## Homo sapiens ANTXR2 Anthrax toxin receptor 2 (entries 1 to 207 of 415)

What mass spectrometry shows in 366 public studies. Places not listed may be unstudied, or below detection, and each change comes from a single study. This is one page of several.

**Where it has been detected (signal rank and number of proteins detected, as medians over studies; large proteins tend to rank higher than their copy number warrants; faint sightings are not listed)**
* keratinocytes	#750 of 3700 (2 studies, 180 to 1300)
* HSMM-C3 cells	#840 of 4100 (1 study)
* blood plasma	#400 of 840 (7 studies, 320 to 620)
* hepatic stellate cells	#1100 of 6400 (1 study)
* exocrine pancreas	#1200 of 6700 (1 study)
* valve interstitial cells	#1500 of 7600 (1 study)
* AsPC-1 cells	#1600 of 6700 (1 study)
* blood serum	#750 of 1300 (1 study)
* TIG-3 cells	#1800 of 6700 (1 study)
* myotubes	#1300 of 3700 (2 studies, 1300 to 1400)
* IMR-90 cells	#1900 of 7500 (1 study)
* LM2 cells	#2000 of 7400 (1 study)
* Ewing sarcoma cells	#2000 of 7300 (1 study)
* Hs 578T cells	#1800 of 5800 (1 study)
* U-87 MG cells	#2100 of 7900 (2 studies, 1200 to 3100)
* intermediate monocytes	#1600 of 4100 (1 study)
* Mast97 cells	#2300 of 8700 (1 study)
* mesangial cells	#2100 of 6800 (1 study)
* giant cell tumor of bone cells	#2100 of 7000 (1 study)
* pancreatic islets	#2100 of 6900 (1 study)
* dermal microvascular endothelial cells	#2100 of 6500 (1 study)
* HT-1080 cells	#2400 of 8500 (2 studies, 2400 to 2500)
* HPAC cells	#2100 of 6100 (1 study)
* ARPE-19 cells	#2500 of 8300 (1 study)
* MFM223 and MDA-MB-231 cells	#2300 of 6900 (1 study)
* iPSC-derived endothelial cells	#2300 of 6700 (1 study)
* blood neutrophils	#1800 of 3800 (7 studies, 450 to 2200)
* surgical drain fluid	#1200 of 1700 (1 study)
* BT40 cells	#2000 of 4600 (1 study)
* placenta barrier model	#2500 of 7000 (1 study)
* cancer-associated fibroblasts	#2400 of 6700 (2 studies, 2300 to 2500)
* synovial membrane	#2500 of 7000 (1 study)
* dermal fibroblasts	#2300 of 5700 (8 studies, middle half 1800 to 2500)
* blood	#1700 of 3400 (1 study)
* cholangiocytes	#2600 of 7500 (1 study)
* iPSC-derived cardiomyocytes	#2400 of 6500 (3 studies, 2100 to 4100)
* iPSC-derived astrocytes	#2500 of 6900 (3 studies, 1900 to 3500)
* skin fibroblasts	#2300 of 5700 (3 studies, 1200 to 2600)
* neutrophils	#1600 of 2900 (5 studies, 1600 to 2000)
* CD8+ CAR-T cells	#2400 of 6400 (1 study)
* HFFF2 cells	#2500 of 6700 (1 study)
* KGN cells	#2100 of 4600 (2 studies, 1500 to 2600)
* PC-3 cells	#2500 of 6400 (9 studies, middle half 2000 to 2700)
* SGBS preadipocytes	#1600 of 2600 (1 study)
* thoracic aorta	#2600 of 6800 (1 study)
* 3D bone model	#1800 of 3300 (1 study)
* colon submucosa/wall	#1700 of 3000 (1 study)
* carotid artery	#1500 of 2200 (1 study)
* aortic valve	#2000 of 3800 (1 study)
* brown adipocytes	#1800 of 3100 (1 study)
* fibroblasts	#2800 of 7300 (3 studies, 2000 to 3700)
* bile duct	#2200 of 4600 (1 study)
* BE(2)-C cells	#2800 of 7400 (1 study)
* PSN1 cells	#3100 of 8900 (1 study)
* MDA-MB-231 cells	#2300 of 5100 (21 studies, middle half 1700 to 3400)
* HFFF-TERT fibroblasts (Homo sapiens with Human betaherpesvirus 5)	#2600 of 6200 (1 study)
* bone marrow mesenchymal stem cells	#2400 of 5500 (2 studies, 870 to 4000)
* HFFF-TERT fibroblasts (Homo sapiens with human cytomegalovirus)	#2500 of 5800 (1 study)
* HBLAK cells	#1600 of 2400 (1 study)
* low-density neutrophils	#1900 of 3200 (1 study)
* EBC-1 cells	#2900 of 7100 (1 study)
* RPE1 cells	#2400 of 5100 (2 studies, 1500 to 3400)
* MAST109 cells	#3200 of 8700 (1 study)
* SNU-C5 cells (Homo sapiens with Escherichia coli)	#3300 of 9100 (1 study)
* iPSC-derived neurons	#3000 of 7400 (2 studies, 2300 to 3600)
* coronary artery endothelial cells	#2400 of 4800 (1 study)
* RKO cells	#2900 of 7000 (5 studies, 940 to 3400)
* lentoid bodies	#3300 of 8700 (1 study)
* Huh7 cells	#3100 of 7600 (5 studies, 2900 to 4300)
* Huh7 cells (Homo sapiens with SARS coronavirus)	#2800 of 6500 (1 study)
* fibroblasts (Homo sapiens with Human betaherpesvirus 5)	#3000 of 6900 (1 study)
* peripheral blood mononuclear cells	#2800 of 5900 (1 study)
* foreskin fibroblasts	#3100 of 7200 (1 study)
* SNU-C5 cells	#3200 of 8000 (1 study)
* myocardium	#2800 of 6000 (1 study)
* 1321N1 cells	#3800 of 11000 (1 study)
* cardiac fibroblasts	#2300 of 3900 (1 study)
* subcutaneous adipose tissue	#2500 of 4800 (2 studies, 1900 to 3100)
* KCNR cells	#3400 of 8700 (1 study)
* MRC-5 cells (Homo sapiens with Simian adenovirus Y25 with Severe acute respiratory syndrome coronavirus 2)	#2800 of 5900 (1 study)
* carotid atherosclerotic plaque	#2400 of 4400 (1 study)
* MRC-5 cells	#2500 of 4700 (2 studies, 2300 to 2800)
* Huh7 cells (Homo sapiens with Severe acute respiratory syndrome coronavirus 2)	#3200 of 7600 (1 study)
* N/TERT-1 keratinocytes	#3100 of 6900 (1 study)
* femoral artery	#2200 of 3600 (1 study)
* cytotrophoblast progenitor cells	#2000 of 2900 (1 study)
* HEL cells	#2800 of 5500 (1 study)
* trophectoderm stem cells	#2100 of 3000 (1 study)
* OE33 cells	#2500 of 4600 (2 studies, 2200 to 2800)
* Huh7 cells (Homo sapiens with MERS coronavirus)	#3100 of 6900 (1 study)
* H1299 cells	#3300 of 7500 (2 studies, 3200 to 3300)
* synovial fibroblasts	#2900 of 6000 (1 study)
* melanoma cells	#3300 of 7400 (1 study)
* coronary artery smooth muscle cells	#2400 of 4000 (1 study)
* Tig120 fibroblasts	#2200 of 3500 (1 study)
* iPSC-derived podocytes	#2200 of 3400 (1 study)
* monocyte-derived mature dendritic cells (Homo sapiens with Human alphaherpesvirus 2)	#2400 of 3900 (1 study)
* MIA PaCa-2 cells	#3100 of 6500 (6 studies, 2000 to 4600)
* Kasumi-1 cells	#2600 of 4500 (1 study)
* pleura	#2900 of 5500 (1 study)
* iPSC-derived cardiac cells	#3300 of 6800 (1 study)
* pancreas	#3200 of 6400 (2 studies, 2100 to 4300)
* CD4+ CAR-T cells	#2800 of 5100 (1 study)
* DKFZ-BT40 cells	#3000 of 5600 (1 study)
* temporal artery	#2600 of 4200 (1 study)
* mature monocyte-derived dendritic cells (Homo sapiens with human herpesvirus 2)	#2500 of 3800 (1 study)
* monocyte-derived macrophages	#3100 of 5800 (3 studies, 1500 to 3400)
* cultured adipocytes	#3200 of 6000 (1 study)
* LX-2 cells	#3500 of 7300 (2 studies, 3100 to 4000)
* SK-N-BE(2) cells	#3200 of 6000 (1 study)
* T cells	#3000 of 5100 (1 study)
* lung tumor	#3400 of 6800 (2 studies, 2300 to 4600)
* kidney tubular epithelial cells	#4000 of 9200 (1 study)
* CuFi-5 cells	#2500 of 3700 (1 study)
* occipital artery	#2700 of 4200 (1 study)
* U1 cells (Homo sapiens with Human immunodeficiency virus 1)	#3400 of 6400 (1 study)
* SUM159PT cells	#3600 of 7200 (1 study)
* K562 cells	#3400 of 6500 (12 studies, middle half 2900 to 4100)
* proximal tubular epithelial cells	#3400 of 6400 (1 study)
* colorectal tumor	#4200 of 10000 (1 study)
* gingival fibroblasts (Homo sapiens with Human alphaherpesvirus 1)	#3100 of 5200 (1 study)
* monocyte-derived mature dendritic cells	#2700 of 3900 (1 study)
* differentiated neural progenitor cells	#3300 of 5900 (1 study)
* liver sinusoidal endothelial cells	#3600 of 6800 (1 study)
* HFFF-TERT fibroblasts (Homo sapiens with Vaccinia virus)	#3600 of 6900 (2 studies, 2200 to 5000)
* HEK293T cells	#4000 of 8500 (2 studies, 2700 to 5200)
* HFFF-TERT fibroblasts	#3600 of 6900 (2 studies, 2300 to 4900)
* SK-N-SH cells (Homo sapiens with Severe acute respiratory syndrome coronavirus 2)	#3000 of 4600 (1 study)
* fibroblasts (Homo sapiens with Murine respirovirus)	#3700 of 7300 (1 study)
* hTERT RPE-1 cells	#3900 of 7800 (2 studies, 2600 to 5200)
* RH36 cells	#2900 of 4300 (1 study)
* HUVEC	#3600 of 6500 (3 studies, 2700 to 5100)
* limbal epithelial stem cells	#2800 of 4100 (1 study)
* SH-SY5Y cells	#4100 of 8400 (9 studies, middle half 3200 to 4500)
* BT-549 cells	#3700 of 7000 (3 studies, 1300 to 4900)
* neural stem cells	#4100 of 8400 (2 studies, 2500 to 5700)
* osteoblasts	#3800 of 7100 (1 study)
* HFF-1 cells (Homo sapiens with Human betaherpesvirus 5)	#3200 of 5100 (1 study)
* iPSC-derived astrocytes (Homo sapiens with JC polyomavirus)	#3900 of 7600 (1 study)
* renal proximal tubular epithelial cells (Homo sapiens with BK polyomavirus)	#3600 of 6400 (1 study)
* AML cells	#3500 of 5800 (2 studies, 3400 to 3500)
* SU.86.86 cells	#4100 of 7900 (1 study)
* RD cells	#4000 of 7700 (2 studies, 3200 to 4900)
* ovarian tumor	#4300 of 8900 (1 study)
* renal proximal tubular epithelial cells	#3700 of 6400 (1 study)
* astrocytes (Homo sapiens with Human immunodeficiency virus 1 with Severe acute respiratory syndrome coronavirus 2)	#3400 of 5600 (1 study)
* iPSC-derived neural cells	#4200 of 8300 (1 study)
* hepatocytes	#3300 of 5100 (1 study)
* ME-1 cells	#3600 of 5800 (1 study)
* colon organoids	#4100 of 7500 (1 study)
* HFFF2 cells (Homo sapiens with Human betaherpesvirus 5)	#3900 of 6800 (1 study)
* bone marrow mesenchymal stromal cells	#3300 of 4800 (2 studies, 2600 to 3900)
* OVCAR-8 cells	#3600 of 6000 (1 study)
* liver	#3500 of 5600 (5 studies, 2600 to 5400)
* TEX cells	#3900 of 6800 (1 study)
* U937 cells	#3600 of 5800 (3 studies, 2100 to 3800)
* THP-1 macrophages	#3600 of 5600 (3 studies, 3300 to 4600)
* umbilical vein endothelial cells	#3700 of 5900 (3 studies, 1000 to 4500)
* liver spheroids	#3700 of 5900 (1 study)
* MEG-01 cells	#4100 of 7300 (2 studies, 3600 to 4600)
* MM6 cells	#3700 of 5900 (1 study)
* astrocytes	#3600 of 5600 (1 study)
* astrocytes (Homo sapiens with Severe acute respiratory syndrome coronavirus 2)	#3600 of 5600 (1 study)
* left ventricle	#3900 of 6700 (2 studies, 3900 to 4000)
* HFF-1 cells	#4100 of 7200 (2 studies, 3700 to 4500)
* adrenal gland	#3900 of 6300 (1 study)
* bronchial epithelial cells (Homo sapiens with Severe acute respiratory syndrome coronavirus 2)	#3600 of 5400 (1 study)
* craniopharyngioma	#3600 of 5300 (1 study)
* granulosa cells	#3700 of 5700 (1 study)
* colorectal cancer organoids	#4000 of 6400 (1 study)
* MDA-MB-231-LM2 cells	#3700 of 5600 (1 study)
* pericytes (Homo sapiens with Severe acute respiratory syndrome coronavirus 2)	#4100 of 6500 (1 study)
* 2-cell embryo	#4000 of 6100 (1 study)
* iPSC-derived myoblasts	#3800 of 5700 (1 study)
* lymphoma cell lines	#4900 of 9100 (1 study)
* cardiac organoids	#4200 of 6600 (1 study)
* PANC-1 cells	#4600 of 8200 (2 studies, 3900 to 5400)
* enteroids	#4100 of 6300 (1 study)
* mesenchymal stem cells	#4400 of 7200 (2 studies, 4000 to 4800)
* blastocyst	#3900 of 5800 (1 study)
* leukemic stem/progenitor cells	#4600 of 7800 (1 study)
* pericytes (Homo sapiens with Human immunodeficiency virus 1 with Severe acute respiratory syndrome coronavirus 2)	#4200 of 6500 (1 study)
* induced neurons	#4600 of 7600 (3 studies, 1300 to 5000)
* metastatic pancreatic ductal adenocarcinoma tumor	#4400 of 7000 (1 study)
* neural progenitor cells	#4600 of 7500 (2 studies, 4300 to 4800)
* colon goblet cells	#4300 of 6800 (1 study)
* pericytes	#4300 of 6500 (1 study)
* mobilized peripheral blood CD34+ cells	#4900 of 8300 (1 study)
* embryonic stem cells	#5200 of 9300 (2 studies, 4600 to 5800)
* KBM-7 cells	#4700 of 7500 (1 study)
* HepG2 cells	#5200 of 9000 (2 studies, 4200 to 6200)
* 293T cells	#4800 of 7600 (1 study)
* Flp-In T-REx 293 cells	#5000 of 8300 (1 study)
* kidney	#4400 of 6400 (1 study)
* SK-MEL-147 cells	#5000 of 8000 (1 study)
* H441 cells	#4900 of 7700 (2 studies, 4800 to 5000)
* cancer cell lines	#4600 of 6600 (1 study)
* lung endothelial cells	#5200 of 8500 (1 study)
* BLM cells	#4900 of 7700 (1 study)
* breast tumor	#4600 of 6700 (1 study)
* 293T cells (Homo sapiens with Severe acute respiratory syndrome coronavirus 2)	#4900 of 7600 (1 study)
* LPS141 cells	#5100 of 8200 (1 study)
* brain endothelial cells	#5200 of 8500 (1 study)
* kidney tubulointerstitium	#4700 of 6800 (1 study)
* T-ALL cells	#5000 of 7500 (1 study)
* 1BR3-hTERT cells	#5000 of 7400 (1 study)
* embryoid bodies	#4900 of 7200 (1 study)